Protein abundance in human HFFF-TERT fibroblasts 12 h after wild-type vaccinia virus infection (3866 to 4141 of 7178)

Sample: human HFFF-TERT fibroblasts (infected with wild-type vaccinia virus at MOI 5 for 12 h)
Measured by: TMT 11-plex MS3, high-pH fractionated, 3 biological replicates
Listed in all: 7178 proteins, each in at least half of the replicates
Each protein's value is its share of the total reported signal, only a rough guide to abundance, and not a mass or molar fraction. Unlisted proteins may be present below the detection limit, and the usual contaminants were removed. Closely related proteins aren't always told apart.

Rank,Gene,Name,Matched species,Share (ppm)
3866,CCDC90B,"Coiled-coil domain-containing protein 90B, mitochondrial",Homo sapiens,52
3867,SNU13,NHP2-like protein 1,Homo sapiens,52
3868,MRPL48,Large ribosomal subunit protein mL48,Homo sapiens,52
3869,DNAAF5,Dynein axonemal assembly factor 5,Homo sapiens,52
3870,DENND10,DENN domain-containing protein 10,Homo sapiens,52
3871,WDSUB1,"WD repeat, SAM and U-box domain-containing protein 1",Homo sapiens,52
3872,LMF2,Lipase maturation factor 2,Homo sapiens,52
3873,LSM14B,Protein LSM14 homolog B,Homo sapiens,52
3874,SMARCA2,SWI/SNF-related matrix-associated actin-dependent regulator of chromatin subfamily A member 2,Homo sapiens,52
3875,ALG5,Dolichyl-phosphate beta-glucosyltransferase,Homo sapiens,52
3876,ATP6AP1,V-type proton ATPase subunit S1,Homo sapiens,52
3877,ZNRD2,Protein ZNRD2,Homo sapiens,52
3878,WDR55,WD repeat-containing protein 55,Homo sapiens,52
3879,EVI5L,EVI5-like protein,Homo sapiens,52
3880,OPG103,DNA-directed RNA polymerase 22 kDa subunit,Vaccinia virus,52
3881,MAK16,Protein MAK16 homolog,Homo sapiens,52
3882,MPHOSPH10,U3 small nucleolar ribonucleoprotein protein MPP10,Homo sapiens,52
3883,BBX,HMG box transcription factor BBX,Homo sapiens,52
3884,CD47,Leukocyte surface antigen CD47,Homo sapiens,52
3885,UBFD1,Ubiquitin domain-containing protein UBFD1,Homo sapiens,52
3886,SLC27A4,Long-chain fatty acid transport protein 4,Homo sapiens,52
3887,UTP25,U3 small nucleolar RNA-associated protein 25 homolog,Homo sapiens,52
3888,BCL9L,B-cell CLL/lymphoma 9-like protein,Homo sapiens,52
3889,SIRT1,NAD-dependent protein deacetylase sirtuin-1,Homo sapiens,52
3890,ERCC2,General transcription and DNA repair factor IIH helicase subunit XPD,Homo sapiens,51
3891,DCUN1D5,DCN1-like protein 5,Homo sapiens,51
3892,PIGT,GPI-anchor transamidase component PIGT,Homo sapiens,51
3893,HSPA12A,Heat shock 70 kDa protein 12A,Homo sapiens,51
3894,MRPS30,Large ribosomal subunit protein mL65,Homo sapiens,51
3895,CELF2,CUGBP Elav-like family member 2,Homo sapiens,51
3896,COMMD9,COMM domain-containing protein 9,Homo sapiens,51
3897,DNAJC5,DnaJ homolog subfamily C member 5,Homo sapiens,51
3898,ARMH3,Armadillo-like helical domain-containing protein 3,Homo sapiens,51
3899,POLR2E,"DNA-directed RNA polymerases I, II, and III subunit RPABC1",Homo sapiens,51
3900,MAN2B2,Epididymis-specific alpha-mannosidase,Homo sapiens,51
3901,METTL13,eEF1A lysine and N-terminal methyltransferase,Homo sapiens,51
3902,GFM2,"Ribosome-releasing factor 2, mitochondrial",Homo sapiens,51
3903,GMPPB,Mannose-1-phosphate guanylyltransferase catalytic subunit beta,Homo sapiens,51
3904,SCAMP4,Secretory carrier-associated membrane protein 4,Homo sapiens,51
3905,KIF2C,Kinesin-like protein KIF2C,Homo sapiens,51
3906,LRWD1,Leucine-rich repeat and WD repeat-containing protein 1,Homo sapiens,51
3907,HMG20A,High mobility group protein 20A,Homo sapiens,51
3908,RAB31,Ras-related protein Rab-31,Homo sapiens,51
3909,FCHSD2,F-BAR and double SH3 domains protein 2,Homo sapiens,51
3910,SPAG7,Sperm-associated antigen 7,Homo sapiens,51
3911,AGPAT2,1-acyl-sn-glycerol-3-phosphate acyltransferase beta,Homo sapiens,51
3912,SUPV3L1,"ATP-dependent RNA helicase SUPV3L1, mitochondrial",Homo sapiens,51
3913,TCP11L1,T-complex protein 11-like protein 1,Homo sapiens,51
3914,MACROH2A2,Core histone macro-H2A.2,Homo sapiens,51
3915,ASH2L,Set1/Ash2 histone methyltransferase complex subunit ASH2,Homo sapiens,51
3916,ORC2,Origin recognition complex subunit 2,Homo sapiens,51
3917,OPG104,Protein OPG104,Vaccinia virus,51
3918,MRPL27,Large ribosomal subunit protein bL27m,Homo sapiens,51
3919,CORO1A,Coronin-1A,Homo sapiens,51
3920,ARHGEF11,Rho guanine nucleotide exchange factor 11,Homo sapiens,51
3921,LSM7,U6 snRNA-associated Sm-like protein LSm7,Homo sapiens,51
3922,DDX52,Probable ATP-dependent RNA helicase DDX52,Homo sapiens,51
3923,HELZ,Probable helicase with zinc finger domain,Homo sapiens,51
3924,IBTK,Inhibitor of Bruton tyrosine kinase,Homo sapiens,51
3925,LAMP2,Lysosome-associated membrane glycoprotein 2,Homo sapiens,51
3926,QTRT2,Queuine tRNA-ribosyltransferase accessory subunit 2,Homo sapiens,51
3927,OTULIN,Ubiquitin thioesterase otulin,Homo sapiens,51
3928,EIF4EBP1,Eukaryotic translation initiation factor 4E-binding protein 1,Homo sapiens,51
3929,MBD4,Methyl-CpG-binding domain protein 4,Homo sapiens,51
3930,PPP4C,Serine/threonine-protein phosphatase 4 catalytic subunit,Homo sapiens,51
3931,GNB4,Guanine nucleotide-binding protein subunit beta-4,Homo sapiens,51
3932,FARP2,"FERM, ARHGEF and pleckstrin domain-containing protein 2",Homo sapiens,51
3933,ELP4,Elongator complex protein 4,Homo sapiens,51
3934,LSM1,U6 snRNA-associated Sm-like protein LSm1,Homo sapiens,50
3935,SGPP1,Sphingosine-1-phosphate phosphatase 1,Homo sapiens,50
3936,VPS37B,Vacuolar protein sorting-associated protein 37B,Homo sapiens,50
3937,NDUFA5,NADH dehydrogenase [ubiquinone] 1 alpha subcomplex subunit 5,Homo sapiens,50
3938,AKAP11,A-kinase anchor protein 11,Homo sapiens,50
3939,SGTB,Small glutamine-rich tetratricopeptide repeat-containing protein beta,Homo sapiens,50
3940,MKLN1,Muskelin,Homo sapiens,50
3941,NSMCE3,Non-structural maintenance of chromosomes element 3 homolog,Homo sapiens,50
3942,OTUD4,OTU domain-containing protein 4,Homo sapiens,50
3943,COMMD10,COMM domain-containing protein 10,Homo sapiens,50
3944,MRPL13,Large ribosomal subunit protein uL13m,Homo sapiens,50
3945,MRPL41,Large ribosomal subunit protein mL41,Homo sapiens,50
3946,PPP2R2B,Serine/threonine-protein phosphatase 2A 55 kDa regulatory subunit B beta isoform,Homo sapiens,50
3947,SH3RF1,E3 ubiquitin-protein ligase SH3RF1,Homo sapiens,50
3948,RCOR1,REST corepressor 1,Homo sapiens,50
3949,GPRC5A,Retinoic acid-induced protein 3,Homo sapiens,50
3950,RAD23A,UV excision repair protein RAD23 homolog A,Homo sapiens,50
3951,NCAPD3,Condensin-2 complex subunit D3,Homo sapiens,50
3952,PLK1,Serine/threonine-protein kinase PLK1,Homo sapiens,50
3953,UNK,RING finger protein unkempt homolog,Homo sapiens,50
3954,GIT2,ARF GTPase-activating protein GIT2,Homo sapiens,50
3955,FRMD4A,FERM domain-containing protein 4A,Homo sapiens,50
3956,RNF220,E3 ubiquitin-protein ligase RNF220,Homo sapiens,50
3957,VSIR,V-type immunoglobulin domain-containing suppressor of T-cell activation,Homo sapiens,50
3958,MALT1,Mucosa-associated lymphoid tissue lymphoma translocation protein 1,Homo sapiens,50
3959,LGALS8,Galectin-8,Homo sapiens,50
3960,ATG12,Ubiquitin-like protein ATG12,Homo sapiens,50
3961,USP32,Ubiquitin carboxyl-terminal hydrolase 32,Homo sapiens,50
3962,YEATS4,YEATS domain-containing protein 4,Homo sapiens,50
3963,DSE,Dermatan-sulfate epimerase,Homo sapiens,50
3964,BLTP3B,Bridge-like lipid transfer protein family member 3B,Homo sapiens,50
3965,NSMCE1,Non-structural maintenance of chromosomes element 1 homolog,Homo sapiens,50
3966,USP11,Ubiquitin carboxyl-terminal hydrolase 11,Homo sapiens,50
3967,FMNL2,Formin-like protein 2,Homo sapiens,50
3968,ABHD16A,Phosphatidylserine lipase ABHD16A,Homo sapiens,50
3969,EPB41,Protein 4.1,Homo sapiens,50
3970,TIA1,Cytotoxic granule associated RNA binding protein TIA1,Homo sapiens,50
3971,ARMC6,Armadillo repeat-containing protein 6,Homo sapiens,50
3972,MED13,Mediator of RNA polymerase II transcription subunit 13,Homo sapiens,50
3973,SGCD,Delta-sarcoglycan,Homo sapiens,50
3974,TIMM9,Mitochondrial import inner membrane translocase subunit Tim9,Homo sapiens,49
3975,MRPL24,Large ribosomal subunit protein uL24m,Homo sapiens,49
3976,YJU2,Splicing factor YJU2,Homo sapiens,49
3977,SCRN2,Secernin-2,Homo sapiens,49
3978,DDX19A,ATP-dependent RNA helicase DDX19A,Homo sapiens,49
3979,HK3,Hexokinase-3,Homo sapiens,49
3980,PLXND1,Plexin-D1,Homo sapiens,49
3981,CDK17,Cyclin-dependent kinase 17,Homo sapiens,49
3982,KIFC1,Kinesin-like protein KIFC1,Homo sapiens,49
3983,CCDC9B,Coiled-coil domain-containing protein 9B,Homo sapiens,49
3984,TAX1BP1,Tax1-binding protein 1,Homo sapiens,49
3985,METTL16,RNA N(6)-adenosine-methyltransferase METTL16,Homo sapiens,49
3986,GMDS,"GDP-mannose 4,6 dehydratase",Homo sapiens,49
3987,SLC7A1,High affinity cationic amino acid transporter 1,Homo sapiens,49
3988,L3MBTL3,Lethal(3)malignant brain tumor-like protein 3,Homo sapiens,49
3989,CRYZL1,Quinone oxidoreductase-like protein 1,Homo sapiens,49
3990,OPG034,Protein OPG034,Vaccinia virus,49
3991,C1orf52,UPF0690 protein C1orf52,Homo sapiens,49
3992,ZNF800,Zinc finger protein 800,Homo sapiens,49
3993,XXYLT1,Xyloside xylosyltransferase 1,Homo sapiens,49
3994,IL6ST,Interleukin-6 receptor subunit beta,Homo sapiens,49
3995,PSMB8,Proteasome subunit beta type-8,Homo sapiens,49
3996,OPG053,Entry-fusion complex associated protein OPG083,Vaccinia virus,49
3997,PLEKHA6,Pleckstrin homology domain-containing family A member 6,Homo sapiens,49
3998,SLC30A9,"Proton-coupled zinc antiporter SLC30A9, mitochondrial",Homo sapiens,49
3999,CHMP7,Charged multivesicular body protein 7,Homo sapiens,49
4000,DCTN6,Dynactin subunit 6,Homo sapiens,49
4001,OSBPL10,Oxysterol-binding protein-related protein 10,Homo sapiens,49
4002,BACC1,BPTF-associated chromatin complex component 1,Homo sapiens,49
4003,TMEM9B,Transmembrane protein 9B,Homo sapiens,49
4004,PPP2R5E,Serine/threonine-protein phosphatase 2A 56 kDa regulatory subunit epsilon isoform,Homo sapiens,49
4005,HINT2,Adenosine 5'-monophosphoramidase HINT2,Homo sapiens,49
4006,ZBTB38,Zinc finger and BTB domain-containing protein 38,Homo sapiens,49
4007,SENP3,Sentrin-specific protease 3,Homo sapiens,49
4008,DENND2B,DENN domain-containing protein 2B,Homo sapiens,49
4009,QRICH1,Transcriptional regulator QRICH1,Homo sapiens,49
4010,TECPR2,Tectonin beta-propeller repeat-containing protein 2,Homo sapiens,49
4011,TRAPPC2,Trafficking protein particle complex subunit 2,Homo sapiens,49
4012,FAHD2B,"Oxaloacetate tautomerase FAHD2B, mitochondrial",Homo sapiens,49
4013,RELB,Transcription factor RelB,Homo sapiens,49
4014,ORC4,Origin recognition complex subunit 4,Homo sapiens,49
4015,GSPT2,Eukaryotic peptide chain release factor GTP-binding subunit ERF3B,Homo sapiens,49
4016,CEP192,Centrosomal protein of 192 kDa,Homo sapiens,49
4017,GGA2,ADP-ribosylation factor-binding protein GGA2,Homo sapiens,49
4018,CASKIN2,Caskin-2,Homo sapiens,49
4019,DDRGK1,DDRGK domain-containing protein 1,Homo sapiens,49
4020,RUNX1,Runt-related transcription factor 1,Homo sapiens,49
4021,EML2,Echinoderm microtubule-associated protein-like 2,Homo sapiens,49
4022,NEK6,Serine/threonine-protein kinase Nek6,Homo sapiens,48
4023,RABGAP1L,Rab GTPase-activating protein 1-like,Homo sapiens,48
4024,NIF3L1,NIF3-like protein 1,Homo sapiens,48
4025,CHCHD1,Small ribosomal subunit protein mS37,Homo sapiens,48
4026,BYSL,Bystin,Homo sapiens,48
4027,JMY,Junction-mediating and -regulatory protein,Homo sapiens,48
4028,NUDCD2,NudC domain-containing protein 2,Homo sapiens,48
4029,MRPS25,Small ribosomal subunit protein mS25,Homo sapiens,48
4030,CCDC43,Coiled-coil domain-containing protein 43,Homo sapiens,48
4031,NFRKB,Nuclear factor related to kappa-B-binding protein,Homo sapiens,48
4032,QTRT1,Queuine tRNA-ribosyltransferase catalytic subunit 1,Homo sapiens,48
4033,PTTG1IP,Pituitary tumor-transforming gene 1 protein-interacting protein,Homo sapiens,48
4034,VASN,Vasorin,Homo sapiens,48
4035,TMED4,Transmembrane emp24 domain-containing protein 4,Homo sapiens,48
4036,IRAK4,Interleukin-1 receptor-associated kinase 4,Homo sapiens,48
4037,INPP4B,Inositol polyphosphate 4-phosphatase type II,Homo sapiens,48
4038,MCRIP1,Mapk-regulated corepressor-interacting protein 1,Homo sapiens,48
4039,RPA2,Replication protein A 32 kDa subunit,Homo sapiens,48
4040,MED16,Mediator of RNA polymerase II transcription subunit 16,Homo sapiens,48
4041,POMK,Protein O-mannose kinase,Homo sapiens,48
4042,TRA2A,Transformer-2 protein homolog alpha,Homo sapiens,48
4043,MTIF2,"Translation initiation factor IF-2, mitochondrial",Homo sapiens,48
4044,PTDSS2,Phosphatidylserine synthase 2,Homo sapiens,48
4045,PLEKHF2,Pleckstrin homology domain-containing family F member 2,Homo sapiens,48
4046,GGCX,Vitamin K-dependent gamma-carboxylase,Homo sapiens,48
4047,ZSWIM8,Zinc finger SWIM domain-containing protein 8,Homo sapiens,48
4048,DLGAP4,Disks large-associated protein 4,Homo sapiens,48
4049,POLDIP2,Polymerase delta-interacting protein 2,Homo sapiens,48
4050,TPRKB,EKC/KEOPS complex subunit TPRKB,Homo sapiens,48
4051,MIER1,Mesoderm induction early response protein 1,Homo sapiens,48
4052,SMAP1,Stromal membrane-associated protein 1,Homo sapiens,48
4053,MPST,3-mercaptopyruvate sulfurtransferase,Homo sapiens,48
4054,INPP5K,Inositol polyphosphate 5-phosphatase K,Homo sapiens,48
4055,STX8,Syntaxin-8,Homo sapiens,48
4056,STX18,Syntaxin-18,Homo sapiens,48
4057,ABCB6,ATP-binding cassette sub-family B member 6,Homo sapiens,48
4058,MAGI1,"Membrane-associated guanylate kinase, WW and PDZ domain-containing protein 1",Homo sapiens,48
4059,VTI1A,Vesicle transport through interaction with t-SNAREs homolog 1A,Homo sapiens,48
4060,MYD88,Myeloid differentiation primary response protein MyD88,Homo sapiens,47
4061,ABCD1,ATP-binding cassette sub-family D member 1,Homo sapiens,47
4062,ERCC1,DNA excision repair protein ERCC-1,Homo sapiens,47
4063,SIK3,Serine/threonine-protein kinase SIK3,Homo sapiens,47
4064,SPTY2D1,Protein SPT2 homolog,Homo sapiens,47
4065,COMMD4,COMM domain-containing protein 4,Homo sapiens,47
4066,LRRC57,Leucine-rich repeat-containing protein 57,Homo sapiens,47
4067,RBM34,RNA-binding protein 34,Homo sapiens,47
4068,CPEB2,Cytoplasmic polyadenylation element-binding protein 2,Homo sapiens,47
4069,TTC4,Tetratricopeptide repeat protein 4,Homo sapiens,47
4070,LSM6,U6 snRNA-associated Sm-like protein LSm6,Homo sapiens,47
4071,NDC1,Nucleoporin NDC1,Homo sapiens,47
4072,NELFB,Negative elongation factor B,Homo sapiens,47
4073,MORF4L2,Mortality factor 4-like protein 2,Homo sapiens,47
4074,RLIG1,RNA ligase 1,Homo sapiens,47
4075,RHOA,Transforming protein RhoA,Homo sapiens,47
4076,FAS,Tumor necrosis factor receptor superfamily member 6,Homo sapiens,47
4077,RHOB,Rho-related GTP-binding protein RhoB,Homo sapiens,47
4078,PRKAB1,5'-AMP-activated protein kinase subunit beta-1,Homo sapiens,47
4079,ANKZF1,tRNA endonuclease ANKZF1,Homo sapiens,47
4080,EXT2,Exostosin-2,Homo sapiens,47
4081,NFS1,Cysteine desulfurase,Homo sapiens,47
4082,SGSH,N-sulphoglucosamine sulphohydrolase,Homo sapiens,47
4083,NUP42,Nucleoporin NUP42,Homo sapiens,47
4084,MRPS34,Small ribosomal subunit protein mS34,Homo sapiens,47
4085,MANBAL,Protein MANBAL,Homo sapiens,47
4086,NR3C1,Glucocorticoid receptor,Homo sapiens,47
4087,UQCRH,"Cytochrome b-c1 complex subunit 6, mitochondrial",Homo sapiens,47
4088,FRMD8,FERM domain-containing protein 8,Homo sapiens,47
4089,GNAI3,Guanine nucleotide-binding protein G(i) subunit alpha-3,Homo sapiens,47
4090,MTX1,Metaxin-1,Homo sapiens,47
4091,C11orf54,Ester hydrolase C11orf54,Homo sapiens,47
4092,RIOK2,Serine/threonine-protein kinase RIO2,Homo sapiens,47
4093,MTCH1,Mitochondrial carrier homolog 1,Homo sapiens,46
4094,ARK2N,Protein ARK2N,Homo sapiens,46
4095,ZFPL1,Zinc finger protein-like 1,Homo sapiens,46
4096,MTA3,Metastasis-associated protein MTA3,Homo sapiens,46
4097,NDRG3,Protein NDRG3,Homo sapiens,46
4098,UBXN7,UBX domain-containing protein 7,Homo sapiens,46
4099,DNAJB6,DnaJ homolog subfamily B member 6,Homo sapiens,46
4100,BRD7,Bromodomain-containing protein 7,Homo sapiens,46
4101,TBC1D13,TBC1 domain family member 13,Homo sapiens,46
4102,GATAD2B,Transcriptional repressor p66-beta,Homo sapiens,46
4103,CHAF1B,Chromatin assembly factor 1 subunit B,Homo sapiens,46
4104,TPBG,Trophoblast glycoprotein,Homo sapiens,46
4105,TPST2,Protein-tyrosine sulfotransferase 2,Homo sapiens,46
4106,BMP2K,BMP-2-inducible protein kinase,Homo sapiens,46
4107,NUDT9,"ADP-ribose pyrophosphatase, mitochondrial",Homo sapiens,46
4108,PTN,Pleiotrophin,Homo sapiens,46
4109,TCAF2,TRPM8 channel-associated factor 2,Homo sapiens,46
4110,EPM2AIP1,EPM2A-interacting protein 1,Homo sapiens,46
4111,RPUSD2,Pseudouridylate synthase RPUSD2,Homo sapiens,46
4112,ADAM10,Disintegrin and metalloproteinase domain-containing protein 10,Homo sapiens,46
4113,GALNT10,Polypeptide N-acetylgalactosaminyltransferase 10,Homo sapiens,46
4114,SMARCD3,SWI/SNF-related matrix-associated actin-dependent regulator of chromatin subfamily D member 3,Homo sapiens,46
4115,CHML,Rab proteins geranylgeranyltransferase component A 2,Homo sapiens,46
4116,DHCR7,7-dehydrocholesterol reductase,Homo sapiens,46
4117,PDCD6,Programmed cell death protein 6,Homo sapiens,46
4118,GALM,Galactose mutarotase,Homo sapiens,46
4119,PARG,Poly(ADP-ribose) glycohydrolase,Homo sapiens,46
4120,SUMO1,Small ubiquitin-related modifier 1,Homo sapiens,46
4121,RBM12B,RNA-binding protein 12B,Homo sapiens,46
4122,STMN4,Stathmin-4,Homo sapiens,46
4123,RBBP9,Serine hydrolase RBBP9,Homo sapiens,46
4124,PHF20L1,PHD finger protein 20-like protein 1,Homo sapiens,46
4125,MAPK9,Mitogen-activated protein kinase 9,Homo sapiens,46
4126,PI4KB,Phosphatidylinositol 4-kinase beta,Homo sapiens,46
4127,APP,Amyloid-beta precursor protein,Homo sapiens,46
4128,RFX5,DNA-binding protein RFX5,Homo sapiens,46
4129,NOC4L,Nucleolar complex protein 4 homolog,Homo sapiens,46
4130,BAZ2A,Bromodomain adjacent to zinc finger domain protein 2A,Homo sapiens,46
4131,NTMT1,N-terminal Xaa-Pro-Lys N-methyltransferase 1,Homo sapiens,46
4132,BPHL,Serine hydrolase BPHL,Homo sapiens,46
4133,CEP131,Centrosomal protein of 131 kDa,Homo sapiens,46
4134,KAT7,Histone acetyltransferase KAT7,Homo sapiens,46
4135,IFIT3,Interferon-induced protein with tetratricopeptide repeats 3,Homo sapiens,46
4136,CAVIN2,Caveolae-associated protein 2,Homo sapiens,46
4137,MED22,Mediator of RNA polymerase II transcription subunit 22,Homo sapiens,45
4138,NCK2,Cytoplasmic protein NCK2,Homo sapiens,45
4139,COPZ1,Coatomer subunit zeta-1,Homo sapiens,45
4140,XPC,DNA repair protein complementing XP-C cells,Homo sapiens,45
4141,MPG,DNA-3-methyladenine glycosylase,Homo sapiens,45